**Tb927.7.2980 (Nitroreductase family, putative) in Trypanosoma brucei [Tb927.7.2980:mRNA-p1]**

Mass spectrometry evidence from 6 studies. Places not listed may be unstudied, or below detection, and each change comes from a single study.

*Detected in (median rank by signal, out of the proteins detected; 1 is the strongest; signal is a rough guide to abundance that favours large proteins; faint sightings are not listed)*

* bloodstream form [no. 200 of 3900 (1 study)]
* cultured cells [no. 290 of 3700 (4 studies, 140 to 360)]

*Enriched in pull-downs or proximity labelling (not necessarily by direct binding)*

* TbVPS23 pull-down vs untagged control pull-down — anti-GFP pull-downs from cryomilled Trypanosoma brucei cells — quantified only in TbVPS23 bait (n=2)